**E2F1 Transcription factor E2F1 in Homo sapiens**

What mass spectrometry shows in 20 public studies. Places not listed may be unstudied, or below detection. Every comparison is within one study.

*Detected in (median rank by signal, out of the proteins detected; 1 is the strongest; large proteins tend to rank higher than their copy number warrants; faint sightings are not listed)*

• luminal progenitor cells; no. 3500 of 5800 (1 study)
• MDA-MB-231 cells; no. 3600 of 6200 (2 studies, 3100 to 4200)
• lymphoma cell lines; no. 5200 of 9100 (1 study)
• NCI-H660 cells; no. 5800 of 9500 (1 study)
• HEK293 Flp-In cells; no. 5700 of 8400 (1 study)
• T-REx-293 cells; no. 6000 of 8900 (1 study)
• MDA-MB-468 cells; no. 6900 of 11000 (1 study)

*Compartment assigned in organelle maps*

• nucleus; NCI-H1568 cells, NCI-H1975 cells, NCI-H2009 cells, HEK293 cells
• nucleosol; HCC827 cells, MCF7 cells, NCI-H322 cells

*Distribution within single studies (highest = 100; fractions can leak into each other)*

• SK-MEL-3 cells 100, SK-MEL-1 cells 7, G-361 cells 1, A375 cells 1
• COG-LL-394h cells 100, MHH-CALL-3 cells 76, NALL-1 cells 75, MOLT-3 cells 65, down to A3 cells 34

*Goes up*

• day 1 vs day 0 of neuronal differentiation [H9 human embryonic stem cells differentiating into induced neurons by NGN2 induction]: 3.7-fold (n=2)
• day 2 vs day 0 of neuronal differentiation [H9 human embryonic stem cells differentiating into induced neurons by NGN2 induction]: 7.2-fold (n=2)
• day 4 vs day 0 of neuronal differentiation [H9 human embryonic stem cells differentiating into induced neurons by NGN2 induction]: 4.4-fold (n=2)
• day 6 vs day 0 of neuronal differentiation [H9 human embryonic stem cells differentiating into induced neurons by NGN2 induction]: 5.2-fold (n=2); this study has 3 more such comparisons
• large cell carcinoma vs adenocarcinoma [early-stage non-small cell lung cancer tumours]: 1.4-fold (n=22)
• large cell neuroendocrine carcinoma vs adenocarcinoma [early-stage non-small cell lung cancer tumours]: 3.6-fold (n=10)

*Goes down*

• gefitinib (48 h) vs untreated, both with control siRNA [human A431 epidermoid carcinoma cells]: 1.4-fold (n=3)
• Torin2 (24 h) vs DMSO [human HMC3 microglial cells]: 2-fold (n=3)
• TGF-β1 vs untreated [human LX-2 hepatic stellate cell line lysates]: 1.7-fold (n=6)
• IFN-γ (48 h) vs no IFN-γ, both with PTP4A1 siRNA [human NCI-H1944 lung adenocarcinoma cells]: 1.5-fold (n=3)
• compound T (48 h) vs DMSO [human PC3 cells]: 2.4-fold (n=3)

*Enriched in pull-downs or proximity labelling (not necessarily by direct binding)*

• E2F1 immunoprecipitation in wild-type cells vs E2F1 knockout cells [anti-E2F1 immunoprecipitates from human HCT116 wild-type cells vs anti-E2F1 immunoprecipitates from human HCT116 E2F1 CRISPR knockout cells]: quantified only in WT untreated (n=3)
• E2F1 immunoprecipitation in wild-type cells treated with T1-44 vs E2F1 knockout cells [anti-E2F1 immunoprecipitates from human HCT116 wild-type cells vs anti-E2F1 immunoprecipitates from human HCT116 E2F1 CRISPR knockout cells]: quantified only in WT + T1-44 (n=3)

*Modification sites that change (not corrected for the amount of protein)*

• S307 phosphorylation (Q01094): 10% serum (10 min) vs untreated [human BT-474 cells]: 5.7-fold lower (n=4)
• S307 phosphorylation (Q01094): 10% serum (10 min) vs untreated [human DLD-1 cells]: 4.1-fold lower (n=4)
• S375 phosphorylation (Q01094): 10% serum (10 min) vs untreated [human ML-1 cells]: 3.8-fold lower (n=4)
• S375 phosphorylation (Q01094): MRTX1257 (24 h) vs DMSO [human SW837 colorectal cancer cells]: 1.5-fold lower (n=4)